# Drosophila melanogaster icln – Methylosome subunit pICln [A1ZAW5]

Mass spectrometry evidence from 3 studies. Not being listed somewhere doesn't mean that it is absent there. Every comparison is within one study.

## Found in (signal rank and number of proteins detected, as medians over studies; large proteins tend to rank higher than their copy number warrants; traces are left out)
preblastoderm embryo extract  rank 1100 of 2500 (1 study)
testis  rank 2000 of 5700 (1 study)

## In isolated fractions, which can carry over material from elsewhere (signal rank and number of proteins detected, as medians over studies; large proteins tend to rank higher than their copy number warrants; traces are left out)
L2-4 cells, soluble nuclear extract  rank 1100 of 3800 (1 study)